== Oryza sativa LOC_Os03g64110 – Os03g0858400 protein ==

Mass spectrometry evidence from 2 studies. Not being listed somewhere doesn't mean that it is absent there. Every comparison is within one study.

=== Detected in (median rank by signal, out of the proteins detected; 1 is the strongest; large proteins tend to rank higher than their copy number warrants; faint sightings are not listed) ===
- leaf (Oryza sativa with Magnaporthe oryzae) | #690 of 2300 (1 study)
- shoot (Oryza sativa with Rhizoctonia solani) | #2400 of 4300 (1 study)
- shoot | #2500 of 4300 (1 study)